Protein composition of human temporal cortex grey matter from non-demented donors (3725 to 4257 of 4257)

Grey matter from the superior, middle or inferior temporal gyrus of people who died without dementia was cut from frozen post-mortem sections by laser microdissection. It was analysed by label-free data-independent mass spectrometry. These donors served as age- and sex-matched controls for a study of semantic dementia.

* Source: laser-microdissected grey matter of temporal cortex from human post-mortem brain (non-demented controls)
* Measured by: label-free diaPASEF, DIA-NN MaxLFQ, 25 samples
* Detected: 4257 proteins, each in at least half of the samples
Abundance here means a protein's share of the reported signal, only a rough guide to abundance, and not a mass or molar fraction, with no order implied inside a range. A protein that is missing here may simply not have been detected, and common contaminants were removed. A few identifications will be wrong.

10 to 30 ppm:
* ABLIM3 – Actin-binding LIM protein 3
* ACBD3 – Golgi resident protein GCP60
* ACOX3 – Peroxisomal acyl-coenzyme A oxidase 3
* ACSF2 – Medium-chain acyl-CoA ligase ACSF2, mitochondrial
* ARHGEF17 – Rho guanine nucleotide exchange factor 17
* ARMC6 – Armadillo repeat-containing protein 6
* ASRGL1 – Isoaspartyl peptidase/L-asparaginase
* BIRC2 – Baculoviral IAP repeat-containing protein 2
* BRK1 – Protein BRICK1
* C17orf75 – Protein Njmu-R1
* CALD1 – Caldesmon
* CCDC124 – Coiled-coil domain-containing protein 124
* CCDC177 – Coiled-coil domain-containing protein 177
* CDK16 – Cyclin-dependent kinase 16
* CEMIP2 – Cell surface hyaluronidase CEMIP2
* CHN2 – Beta-chimaerin
* COA1 – Cytochrome c oxidase assembly factor 1 homolog
* COMMD5 – COMM domain-containing protein 5
* CRP – C-reactive protein
* DDR1 – Epithelial discoidin domain-containing receptor 1
* DEK – Protein DEK
* DTD1 – D-aminoacyl-tRNA deacylase 1
* EHBP1 – EH domain-binding protein 1
* EIF2B1 – Translation initiation factor eIF2B subunit alpha
* EIF3M – Eukaryotic translation initiation factor 3 subunit M
* ELMOD1 – ELMO domain-containing protein 1
* EXD2 – Exonuclease 3'-5' domain-containing protein 2
* FHIP1B – FHF complex subunit HOOK-interacting protein 1B
* FKBP15 – FK506-binding protein 15
* GABRD – Gamma-aminobutyric acid receptor subunit delta
* GAS2L1 – GAS2-like protein 1
* GATM – Glycine amidinotransferase, mitochondrial
* GFM2 – Ribosome-releasing factor 2, mitochondrial
* GFPT1 – Glutamine--fructose-6-phosphate aminotransferase [isomerizing] 1
* GOLM1 – Golgi membrane protein 1
* GRB10 – Growth factor receptor-bound protein 10
* HLA-B – HLA class I histocompatibility antigen, B alpha chain
* HLA-C – HLA class I histocompatibility antigen, C alpha chain
* IK – Protein Red
* IL1RAPL1 – Interleukin-1 receptor accessory protein-like 1
* IQSEC3 – IQ motif and SEC7 domain-containing protein 3
* KBTBD6 – Kelch repeat and BTB domain-containing protein 6
* KCNH1 – Voltage-gated delayed rectifier potassium channel KCNH1
* KLHL42 – Kelch-like protein 42
* KSR1 – Kinase suppressor of Ras 1
* LEMD2 – LEM domain-containing protein 2
* LGALS8 – Galectin-8
* LMAN2L – VIP36-like protein
* LRRC8D – Volume-regulated anion channel subunit LRRC8D
* LRRTM3 – Leucine-rich repeat transmembrane neuronal protein 3
* MAP4K3 – Mitogen-activated protein kinase kinase kinase kinase 3
* MEAK7 – MTOR-associated protein MEAK7
* MIA3 – Transport and Golgi organization protein 1 homolog
* MIGA1 – Mitoguardin 1
* MINDY2 – Ubiquitin carboxyl-terminal hydrolase MINDY-2
* MOCS3 – Adenylyltransferase and sulfurtransferase MOCS3
* MRPL19 – Large ribosomal subunit protein bL19m
* MRPS23 – Small ribosomal subunit protein mS23
* MSRA – Mitochondrial peptide methionine sulfoxide reductase
* MX1 – Interferon-induced GTP-binding protein Mx1
* NAA25 – N-alpha-acetyltransferase 25, NatB auxiliary subunit
* NDUFA7 – NADH dehydrogenase [ubiquinone] 1 alpha subcomplex subunit 7
* NEDD8 – Ubiquitin-like protein NEDD8
* NIPSNAP3B – Protein NipSnap homolog 3B
* NRDC – Nardilysin
* NTNG1 – Netrin-G1
* NUDT16L1 – Tudor-interacting repair regulator protein
* NUDT9 – ADP-ribose pyrophosphatase, mitochondrial
* NUP160 – Nuclear pore complex protein Nup160
* NUP210 – Nuclear pore membrane glycoprotein 210
* PACSIN3 – Protein kinase C and casein kinase substrate in neurons protein 3
* PCBD1 – Pterin-4-alpha-carbinolamine dehydratase
* PCNA – Proliferating cell nuclear antigen
* PDLIM4 – PDZ and LIM domain protein 4
* PLPP1 – Phospholipid phosphatase 1
* PPIH – Peptidyl-prolyl cis-trans isomerase H
* PPIP5K2 – Inositol hexakisphosphate and diphosphoinositol-pentakisphosphate kinase 2
* PPP2R2B – Serine/threonine-protein phosphatase 2A 55 kDa regulatory subunit B beta isoform
* PRKCI – Protein kinase C iota type
* PRKG1 – cGMP-dependent protein kinase 1
* PRPF40A – Pre-mRNA-processing factor 40 homolog A
* PRRC1 – Protein PRRC1
* PSMD9 – 26S proteasome non-ATPase regulatory subunit 9
* PTPRC – Receptor-type tyrosine-protein phosphatase C
* PUM1 – Pumilio homolog 1
* PURG – Purine-rich element-binding protein gamma
* RELA – Transcription factor p65
* RIDA – 2-iminobutanoate/2-iminopropanoate deaminase
* RIGI – Antiviral innate immune response receptor RIG-I
* RMC1 – Regulator of MON1-CCZ1 complex
* RPL10 – Large ribosomal subunit protein uL16
* RPS6KB1 – Ribosomal protein S6 kinase beta-1
* SARDH – Sarcosine dehydrogenase, mitochondrial
* SBF2 – Myotubularin-related protein 13
* SGCE – Epsilon-sarcoglycan
* SH3BGRL2 – SH3 domain-binding glutamic acid-rich-like protein 2
* SHPK – Sedoheptulokinase
* SLC6A9 – Sodium- and chloride-dependent glycine transporter 1
* SLC9A7 – Sodium/hydrogen exchanger 7
* SMARCC2 – SWI/SNF complex subunit SMARCC2
* SNU13 – NHP2-like protein 1
* SOD3 – Extracellular superoxide dismutase [Cu-Zn]
* SPARCL1 – SPARC-like protein 1
* SPHK2 – Sphingosine kinase 2
* STAU1 – Double-stranded RNA-binding protein Staufen homolog 1
* SUPT6H – Transcription elongation factor SPT6
* TBC1D1 – TBC1 domain family member 1
* TBC1D22B – TBC1 domain family member 22B
* TBCE – Tubulin-specific chaperone E
* TMED2 – Transmembrane emp24 domain-containing protein 2
* TRAPPC11 – Trafficking protein particle complex subunit 11
* TTC9 – Tetratricopeptide repeat protein 9A
* UBASH3B – Ubiquitin-associated and SH3 domain-containing protein B
* UBE4B – Ubiquitin conjugation factor E4 B
* USP19 – Ubiquitin carboxyl-terminal hydrolase 19
* VWF – von Willebrand factor
* WRNIP1 – ATPase WRNIP1
* ZNF326 – DBIRD complex subunit ZNF326
* ZNF638 – Zinc finger protein 638
* ZPR1 – Zinc finger protein ZPR1
* ZW10 – Centromere/kinetochore protein zw10 homolog

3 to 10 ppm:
* ABCA8 – ABC-type organic anion transporter ABCA8
* ABCB10 – ATP-binding cassette sub-family B member 10, mitochondrial
* ABCB6 – ATP-binding cassette sub-family B member 6
* ACBD5 – Acyl-CoA-binding domain-containing protein 5
* ACVR1B – Activin receptor type-1B
* ADCK5 – Uncharacterized aarF domain-containing protein kinase 5
* ADCY8 – Adenylate cyclase type 8
* ADPRS – ADP-ribosylhydrolase ARH3
* AGO2/AGO1 – Protein argonaute-2
* AKR1C2 – Aldo-keto reductase family 1 member C2
* ALG1 – Chitobiosyldiphosphodolichol beta-mannosyltransferase
* ALG11 – GDP-Man:Man(3)GlcNAc(2)-PP-Dol alpha-1,2-mannosyltransferase
* ALOX5AP – Arachidonate 5-lipoxygenase-activating protein
* AMDHD2 – N-acetylglucosamine-6-phosphate deacetylase
* ANO3 – Anoctamin-3
* ANO6 – Anoctamin-6
* AOC3 – Amine oxidase [copper-containing] 3
* APC – Adenomatous polyposis coli protein
* APCS – Serum amyloid P-component
* ARHGDIB – Rho GDP-dissociation inhibitor 2
* ARHGEF10L – Rho guanine nucleotide exchange factor 10-like protein
* ARHGEF4 – Rho guanine nucleotide exchange factor 4
* ARIH2 – E3 ubiquitin-protein ligase ARIH2
* ARMCX1 – Armadillo repeat-containing X-linked protein 1
* ARMH3 – Armadillo-like helical domain-containing protein 3
* ARPC1B – Actin-related protein 2/3 complex subunit 1B
* ASAP2 – Arf-GAP with SH3 domain, ANK repeat and PH domain-containing protein 2
* ASTN2 – Astrotactin-2
* ATE1 – Arginyl-tRNA--protein transferase 1
* ATG13 – Autophagy-related protein 13
* ATPAF2 – ATP synthase mitochondrial F1 complex assembly factor 2
* ATRN – Attractin
* ATXN2 – Ataxin-2
* BBS7 – BBSome complex member BBS7
* BDH2 – Dehydrogenase/reductase SDR family member 6
* BET1 – BET1 homolog
* BLTP3B – Bridge-like lipid transfer protein family member 3B
* BPNT2 – Golgi-resident adenosine 3',5'-bisphosphate 3'-phosphatase
* BRINP2 – BMP/retinoic acid-inducible neural-specific protein 2
* BST2 – Bone marrow stromal antigen 2
* C12orf57 – Protein C10
* C1orf43 – Protein C1orf43
* C2orf69 – Mitochondrial protein C2orf69
* CA8 – Carbonic anhydrase-related protein
* CD109 – CD109 antigen
* CDC23 – Cell division cycle protein 23 homolog
* CELSR2 – Cadherin EGF LAG seven-pass G-type receptor 2
* CERT1 – Ceramide transfer protein
* CFAP20 – Cilia- and flagella-associated protein 20
* CHD3/CHD4 – Chromodomain-helicase-DNA-binding protein 3
* CHRM3 – Muscarinic acetylcholine receptor M3
* CHUK – Inhibitor of nuclear factor kappa-B kinase subunit alpha
* CLDN5 – Claudin-5
* CLEC2L – C-type lectin domain family 2 member L
* CNNM3 – Metal transporter CNNM3
* CNOT9 – CCR4-NOT transcription complex subunit 9
* COG4 – Conserved oligomeric Golgi complex subunit 4
* COG6 – Conserved oligomeric Golgi complex subunit 6
* COMMD3 – COMM domain-containing protein 3
* COMMD7 – COMM domain-containing protein 7
* COX20 – Cytochrome c oxidase assembly protein COX20, mitochondrial
* CPSF3 – Cleavage and polyadenylation specificity factor subunit 3
* CSMD1 – CUB and sushi domain-containing protein 1
* CTIF – CBP80/20-dependent translation initiation factor
* CTSB – Cathepsin B
* CTTNBP2 – Cortactin-binding protein 2
* CYBB – NADPH oxidase 2
* CYP4F11 – Cytochrome P450 4F11
* CZIB – CXXC motif containing zinc binding protein
* DAPK1 – Death-associated protein kinase 1
* DAZAP1 – DAZ-associated protein 1
* DCPS – m7GpppX diphosphatase
* DDHD1 – Phospholipase DDHD1
* DERA – Deoxyribose-phosphate aldolase
* DGKH – Diacylglycerol kinase eta
* DHRS1 – Dehydrogenase/reductase SDR family member 1
* DHX36 – ATP-dependent DNA/RNA helicase DHX36
* DIS3 – Exosome complex exonuclease RRP44
* DKC1 – H/ACA ribonucleoprotein complex subunit DKC1
* DNAJC10 – DnaJ homolog subfamily C member 10
* DOCK5 – Dedicator of cytokinesis protein 5
* DPP9 – Dipeptidyl peptidase 9
* DPY19L1 – Protein C-mannosyl-transferase DPY19L1
* ECI2 – Enoyl-CoA delta isomerase 2
* EDF1 – Endothelial differentiation-related factor 1
* EFNB1 – Ephrin-B1
* EIF1B/EIF1 – Eukaryotic translation initiation factor 1b
* EML1 – Echinoderm microtubule-associated protein-like 1
* EML3 – Echinoderm microtubule-associated protein-like 3
* EPB41 – Protein 4.1
* EPB41L4B – Band 4.1-like protein 4B
* EPB41L5 – Band 4.1-like protein 5
* EPS8 – Epidermal growth factor receptor kinase substrate 8
* ERBB4 – Receptor tyrosine-protein kinase erbB-4
* FAHD2A – Oxaloacetate tautomerase FAHD2A, mitochondrial
* FAHD2B/FAHD2A – Oxaloacetate tautomerase FAHD2B, mitochondrial
* FBXO21 – F-box only protein 21
* FCGBP – IgGFc-binding protein
* FCGR1A – High affinity immunoglobulin gamma Fc receptor I
* FIG4 – Polyphosphoinositide phosphatase
* FIP1L1 – Pre-mRNA 3'-end-processing factor FIP1
* FLCN – Folliculin
* FLRT3 – Leucine-rich repeat transmembrane protein FLRT3
* FNDC3A – Fibronectin type-III domain-containing protein 3A
* FNTB – Protein farnesyltransferase subunit beta
* FOCAD – Focadhesin
* GAA – Lysosomal alpha-glucosidase
* GAB1 – GRB2-associated-binding protein 1
* GALNT17 – Polypeptide N-acetylgalactosaminyltransferase 17
* GALNT2 – Polypeptide N-acetylgalactosaminyltransferase 2
* GBA1 – Lysosomal acid glucosylceramidase
* GBP1 – Guanylate-binding protein 1
* GDAP2 – Ganglioside-induced differentiation-associated protein 2
* GDPD5 – Glycerophosphodiester phosphodiesterase domain-containing protein 5
* GEMIN5 – Gem-associated protein 5
* GGT5 – Glutathione hydrolase 5 proenzyme
* GJB6 – Gap junction beta-6 protein
* GLCCI1 – Glucocorticoid-induced transcript 1 protein
* GOLGB1 – Golgin subfamily B member 1
* GOLT1B – Vesicle transport protein GOT1B
* GORASP2 – Golgi reassembly-stacking protein 2
* GPCPD1 – Glycerophosphocholine phosphodiesterase GPCPD1
* GRAMD2B – GRAM domain-containing protein 2B
* GRIK3 – Glutamate receptor ionotropic, kainate 3
* GSTZ1 – Maleylacetoacetate isomerase
* GTPBP10 – GTP-binding protein 10
* H1-0 – Histone H1.0
* HCCS – Holocytochrome c-type synthase
* HDAC4 – Histone deacetylase 4
* HDAC5 – Histone deacetylase 5
* HDHD5 – Haloacid dehalogenase-like hydrolase domain-containing 5
* HEATR5B – HEAT repeat-containing protein 5B
* HHATL – Protein-cysteine N-palmitoyltransferase HHAT-like protein
* HIF1AN – Hypoxia-inducible factor 1-alpha inhibitor
* HNRNPAB – Heterogeneous nuclear ribonucleoprotein A/B
* HOOK1 – Protein Hook homolog 1
* HSD11B1 – 11-beta-hydroxysteroid dehydrogenase 1
* HTRA1 – Serine protease HTRA1
* ICAM1 – Intercellular adhesion molecule 1
* IGF1R – Insulin-like growth factor 1 receptor
* IGF2R – Cation-independent mannose-6-phosphate receptor
* IGSF1 – Immunoglobulin superfamily member 1
* IPO8 – Importin-8
* IRAG1 – Inositol 1,4,5-triphosphate receptor associated 1
* ITGA2 – Integrin alpha-2
* ITIH2 – Inter-alpha-trypsin inhibitor heavy chain H2
* JAKMIP3 – Janus kinase and microtubule-interacting protein 3
* JCAD – Junctional cadherin 5-associated protein
* JMJD7 – Bifunctional peptidase and (3S)-lysyl hydroxylase JMJD7
* JMY – Junction-mediating and -regulatory protein
* JPH1 – Junctophilin-1
* JPH4 – Junctophilin-4
* JUP – Junction plakoglobin
* KANK2 – KN motif and ankyrin repeat domain-containing protein 2
* KBTBD3 – Kelch repeat and BTB domain-containing protein 3
* KCMF1 – E3 ubiquitin-protein ligase KCMF1
* KCNA6 – Potassium voltage-gated channel subfamily A member 6
* KCNJ10 – ATP-sensitive inward rectifier potassium channel 10
* KCNN3 – Small conductance calcium-activated potassium channel protein 3
* KCTD4 – BTB/POZ domain-containing protein KCTD4
* KIT – Mast/stem cell growth factor receptor Kit
* KPNA1 – Importin subunit alpha-5
* LAMA4 – Laminin subunit alpha-4
* LAMB1 – Laminin subunit beta-1
* LGALS9 – Galectin-9
* LIG3 – DNA ligase 3
* LRRFIP2 – Leucine-rich repeat flightless-interacting protein 2
* LSM14A – Protein LSM14 homolog A
* LSM14B – Protein LSM14 homolog B
* LUC7L/LUC7L2 – Putative RNA-binding protein Luc7-like 1
* LUC7L2 – Putative RNA-binding protein Luc7-like 2
* LUC7L3 – Luc7-like protein 3
* LYPLA2 – Acyl-protein thioesterase 2
* LZTS1 – Leucine zipper putative tumor suppressor 1
* MAGI3 – Membrane-associated guanylate kinase, WW and PDZ domain-containing protein 3
* MAP1LC3B2/MAP1LC3B – Microtubule-associated protein 1 light chain 3 beta 2
* MAP3K7 – Mitogen-activated protein kinase kinase kinase 7
* MAP7D2 – MAP7 domain-containing protein 2
* MAVS – Mitochondrial antiviral-signaling protein
* MB21D2 – Nucleotidyltransferase MB21D2
* MCAT – Malonyl-CoA-acyl carrier protein transacylase, mitochondrial
* MCF2L – Guanine nucleotide exchange factor DBS
* MCTP1 – Multiple C2 and transmembrane domain-containing protein 1
* MDP1 – Magnesium-dependent phosphatase 1
* MEGF8 – Multiple epidermal growth factor-like domains protein 8
* MELTF – Melanotransferrin
* MGRN1 – E3 ubiquitin-protein ligase MGRN1
* MIA2 – Melanoma inhibitory activity protein 2
* MICAL1 – [F-actin]-monooxygenase MICAL1
* MKKS – Alternative protein MKKS
* MLST8 – Target of rapamycin complex subunit LST8
* MMGT1 – ER membrane protein complex subunit 5
* MNDA – Myeloid cell nuclear differentiation antigen
* MOCS1 – Molybdenum cofactor biosynthesis protein 1
* MON1A – Vacuolar fusion protein MON1 homolog A
* MRE11 – Double-strand break repair protein MRE11
* MRPL46 – Large ribosomal subunit protein mL46
* MRPL49 – Large ribosomal subunit protein mL49
* MRTFA – Myocardin-related transcription factor A
* MSH2 – DNA mismatch repair protein Msh2
* MTA2 – Metastasis-associated protein MTA2
* MTHFR – Methylenetetrahydrofolate reductase (NADPH)
* MTPAP – Poly(A) RNA polymerase, mitochondrial
* MVB12B – Multivesicular body subunit 12B
* MYDGF – Myeloid-derived growth factor
* MYL6B – Myosin light chain 6B
* MYO1E – Unconventional myosin-Ie
* MYOF – Myoferlin
* NAA50 – N-alpha-acetyltransferase 50
* NACC1 – Nucleus accumbens-associated protein 1
* NCOA5 – Nuclear receptor coactivator 5
* NF2 – Merlin
* NFIX – Nuclear factor 1 X-type
* NHERF2 – Na(+)/H(+) exchange regulatory cofactor NHE-RF2
* NHSL2 – NHS-like protein 2
* NINJ2 – Ninjurin-2
* NIPA1 – Magnesium transporter NIPA1
* NMD3 – 60S ribosomal export protein NMD3
* NME7 – Nucleoside diphosphate kinase homolog 7
* NMT2/NMT1 – Glycylpeptide N-tetradecanoyltransferase 2
* NOLC1 – Nucleolar and coiled-body phosphoprotein 1
* NRGN – Neurogranin
* NRP1 – Neuropilin-1
* NT5C – 5'(3')-deoxyribonucleotidase, cytosolic type
* NUB1 – NEDD8 ultimate buster 1
* NUBP2 – Cytosolic Fe-S cluster assembly factor NUBP2
* NUDCD1 – NudC domain-containing protein 1
* NUFIP2 – FMR1-interacting protein NUFIP2
* NUP35 – Nucleoporin NUP35
* NUP88 – Nuclear pore complex protein Nup88
* NXN – Nucleoredoxin
* OSBPL10 – Oxysterol-binding protein-related protein 10
* OSBPL11 – Oxysterol-binding protein-related protein 11
* OXSM – 3-oxoacyl-[acyl-carrier-protein] synthase, mitochondrial
* PALD1 – Paladin
* PALLD – Palladin
* PCDH17 – Protocadherin-17
* PCDHAC2 – Protocadherin alpha-C2
* PCDHGC3 – Protocadherin gamma-C3
* PCM1 – Pericentriolar material 1 protein
* PDE4DIP – Myomegalin
* PDE6D – Retinal rod rhodopsin-sensitive cGMP 3',5'-cyclic phosphodiesterase subunit delta
* PDE8B – High affinity cAMP-specific and IBMX-insensitive 3',5'-cyclic phosphodiesterase 8B
* PDGFRB – Platelet-derived growth factor receptor beta
* PDP1 – [Pyruvate dehydrogenase [acetyl-transferring]]-phosphatase 1, mitochondrial
* PDZD2 – PDZ domain-containing protein 2
* PDZD8 – PDZ domain-containing protein 8
* PELP1 – Proline-, glutamic acid- and leucine-rich protein 1
* PEX16 – Peroxisomal membrane protein PEX16
* PFDN4 – Prefoldin subunit 4
* PGAP1 – GPI inositol-deacylase
* PGS1 – CDP-diacylglycerol--glycerol-3-phosphate 3-phosphatidyltransferase, mitochondrial
* PHKA2 – Phosphorylase b kinase regulatory subunit alpha, liver isoform
* PIK3C2A – Phosphatidylinositol 4-phosphate 3-kinase C2 domain-containing subunit alpha
* PIK3CA – Phosphatidylinositol 4,5-bisphosphate 3-kinase catalytic subunit alpha isoform
* PIK3CB – Phosphatidylinositol 4,5-bisphosphate 3-kinase catalytic subunit beta isoform
* PIK3R2 – Phosphatidylinositol 3-kinase regulatory subunit beta
* PKN1 – Serine/threonine-protein kinase N1
* PLD2 – Phospholipase D2
* PLIN4 – Perilipin-4
* PLXDC2 – Plexin domain-containing protein 2
* PMM2 – Phosphomannomutase 2
* PNMA8B – Paraneoplastic antigen-like protein 8B
* POGZ – Pogo transposable element with ZNF domain
* POLDIP3 – Polymerase delta-interacting protein 3
* POLR2H – DNA-directed RNA polymerases I, II, and III subunit RPABC3
* PPEF1 – Serine/threonine-protein phosphatase with EF-hands 1
* PPM1G – Protein phosphatase 1G
* PPP1R12B – Protein phosphatase 1 regulatory subunit 12B
* PPP1R13B – Apoptosis-stimulating of p53 protein 1
* PPP1R16B – Protein phosphatase 1 regulatory inhibitor subunit 16B
* PPP4R3A – Serine/threonine-protein phosphatase 4 regulatory subunit 3A
* PPP4R4 – Serine/threonine-protein phosphatase 4 regulatory subunit 4
* PRCP – Lysosomal Pro-X carboxypeptidase
* PTAR1 – Protein prenyltransferase alpha subunit repeat-containing protein 1
* RAB11FIP2 – Rab11 family-interacting protein 2
* RAB13 – Ras-related protein Rab-13
* RAB1C/RAB1B – Putative Ras-related protein Rab-1C
* RAB3IP – Rab-3A-interacting protein
* RABEP2 – Rab GTPase-binding effector protein 2
* RASA3 – Ras GTPase-activating protein 3
* RASGRP2 – RAS guanyl-releasing protein 2
* RBBP5 – Retinoblastoma-binding protein 5
* RBBP9 – Serine hydrolase RBBP9
* RBM10 – RNA-binding protein 10
* RBM25 – RNA-binding protein 25
* RBM26 – RNA-binding protein 26
* RCC1 – Regulator of chromosome condensation
* RCC2 – Protein RCC2
* REEP1 – Receptor expression-enhancing protein 1
* RETREG1 – Reticulophagy regulator 1
* RHOA – Transforming protein RhoA
* RIMS4 – Regulating synaptic membrane exocytosis protein 4
* RINT1 – RAD50-interacting protein 1
* RMND5A – E3 ubiquitin-protein transferase RMND5A
* RNF20 – E3 ubiquitin-protein ligase BRE1A
* ROBO1 – Roundabout homolog 1
* RPAP1 – RNA polymerase II-associated protein 1
* RPAP3 – RNA polymerase II-associated protein 3
* RPRD1B – Regulation of nuclear pre-mRNA domain-containing protein 1B
* RPS20 – Small ribosomal subunit protein uS10
* RPS6KA1 – Ribosomal protein S6 kinase alpha-1
* RPS6KC1 – Ribosomal protein S6 kinase delta-1
* SCAMP2 – Secretory carrier-associated membrane protein 2
* SCG3 – Secretogranin-3
* SCRN3 – Secernin-3
* SDC2 – Syndecan-2
* SDC4 – Syndecan-4
* SEC24A – Protein transport protein Sec24A
* SELENOO – Protein adenylyltransferase SelO, mitochondrial
* SEMA7A – Semaphorin-7A
* SERPINH1 – Serpin H1
* SF3B6 – Splicing factor 3B subunit 6
* SH2D3C – SH2 domain-containing protein 3C
* SHMT1 – Serine hydroxymethyltransferase, cytosolic
* SHROOM2 – Protein Shroom2
* SLC12A9 – Solute carrier family 12 member 9
* SLC2A5 – Solute carrier family 2, facilitated glucose transporter member 5
* SLC39A12 – Zinc transporter ZIP12
* SLC4A8 – Electroneutral sodium bicarbonate exchanger 1
* SMIM20 – Small integral membrane protein 20
* SNRNP70 – U1 small nuclear ribonucleoprotein 70 kDa
* SNRPA1 – U2 small nuclear ribonucleoprotein A'
* SNRPB/SNRPN – Small nuclear ribonucleoprotein-associated proteins B and B'
* SNRPD1 – Small nuclear ribonucleoprotein Sm D1
* SNRPD2 – Small nuclear ribonucleoprotein Sm D2
* SNX14 – Sorting nexin-14
* SNX24 – Sorting nexin-24
* SON – Protein SON
* SRSF4/SRSF6 – Serine/arginine-rich splicing factor 4
* SRSF5 – Serine/arginine-rich splicing factor 5
* STK4 – Serine/threonine-protein kinase 4
* STX18 – Syntaxin-18
* SUN2 – SUN domain-containing protein 2
* SUOX – Sulfite oxidase, mitochondrial
* SUPT5H – Transcription elongation factor SPT5
* SURF4 – Surfeit locus protein 4
* SYBU – Syntabulin
* TAOK3 – Serine/threonine-protein kinase TAO3
* TARS2 – Threonine--tRNA ligase, mitochondrial
* TBL1XR1 – F-box-like/WD repeat-containing protein TBL1XR1
* TGOLN2 – Trans-Golgi network integral membrane protein 2
* THUMPD1 – THUMP domain-containing protein 1
* TIAM1 – Rho guanine nucleotide exchange factor TIAM1
* TM9SF3 – Transmembrane 9 superfamily member 3
* TMED5 – Transmembrane emp24 domain-containing protein 5
* TMEM14C – Transmembrane protein 14C
* TMEM263 – Transmembrane protein 263
* TMTC3 – Protein O-mannosyl-transferase TMTC3
* TNFRSF21 – Tumor necrosis factor receptor superfamily member 21
* TNS2 – Tensin-2
* TP53BP2 – Apoptosis-stimulating of p53 protein 2
* TP53RK – EKC/KEOPS complex subunit TP53RK
* TPMT – Thiopurine S-methyltransferase
* TRIM47 – E3 ubiquitin-protein ligase TRIM47
* TRIP12 – E3 ubiquitin-protein ligase TRIP12
* TRPV2 – Transient receptor potential cation channel subfamily V member 2
* TSC22D2 – TSC22 domain family protein 2
* TTC5 – Tetratricopeptide repeat protein 5
* UBFD1 – Ubiquitin domain-containing protein UBFD1
* UBL3 – Ubiquitin-like protein 3
* UBTD1 – Ubiquitin domain-containing protein 1
* UBXN4 – UBX domain-containing protein 4
* UBXN7 – UBX domain-containing protein 7
* UEVLD – Ubiquitin-conjugating enzyme E2 variant 3
* UNC13C – Protein unc-13 homolog C
* UNK – RING finger protein unkempt homolog
* USP39 – Ubiquitin carboxyl-terminal hydrolase 39
* VAMP3 – Vesicle-associated membrane protein 3
* VPS37B – Vacuolar protein sorting-associated protein 37B
* VTI1A – Vesicle transport through interaction with t-SNAREs homolog 1A
* VWA1 – von Willebrand factor A domain-containing protein 1
* WASHC2A – WASH complex subunit 2A
* WIPF2 – WAS/WASL-interacting protein family member 2
* XKR4 – XK-related protein 4
* YIF1A – Protein YIF1A
* ZC3H15 – Zinc finger CCCH domain-containing protein 15
* ZDHHC5 – Palmitoyltransferase ZDHHC5

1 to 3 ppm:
* AKAP9 – A-kinase anchor protein 9
* AKR7A3 – Aldo-keto reductase family 7 member A3
* ANAPC7 – Anaphase-promoting complex subunit 7
* CLPP – ATP-dependent Clp protease proteolytic subunit, mitochondrial
* CPLX1 – Complexin-1
* DBI – Acyl-CoA-binding protein
* DCAF11 – DDB1- and CUL4-associated factor 11
* EIF2B2 – Translation initiation factor eIF2B subunit beta
* GPRASP2 – G-protein coupled receptor-associated sorting protein 2
* H1-10 – Histone H1.10
* HIKESHI – Protein Hikeshi
* HLA-DRA – HLA class II histocompatibility antigen, DR alpha chain
* IFI16 – Gamma-interferon-inducible protein 16
* JAKMIP2 – Janus kinase and microtubule-interacting protein 2
* KCNQ5 – Potassium voltage-gated channel subfamily KQT member 5
* LANCL3 – LanC-like protein 3
* MAP2K5 – Dual specificity mitogen-activated protein kinase kinase 5
* MYO9A – Unconventional myosin-IXa
* NACAD – NAC-alpha domain-containing protein 1
* NETO1 – Neuropilin and tolloid-like protein 1
* NIBAN1 – Protein Niban 1
* NSUN2 – RNA cytosine C(5)-methyltransferase NSUN2
* PKP2 – Plakophilin-2
* PLCB3 – 1-phosphatidylinositol 4,5-bisphosphate phosphodiesterase beta-3
* POLR2A – DNA-directed RNA polymerase II subunit RPB1
* RASA4B/RASA4 – Ras GTPase-activating protein 4B
* SERBP1 – SERPINE1 mRNA-binding protein 1
* SMG1 – Serine/threonine-protein kinase SMG1
* SNX8 – Sorting nexin-8
* TAP1 – Antigen peptide transporter 1
* TBR1 – T-box brain protein 1
* TIGAR – Fructose-2,6-bisphosphatase TIGAR
* XRN2 – 5'-3' exoribonuclease 2

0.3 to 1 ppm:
* MARCKSL1 – MARCKS-related protein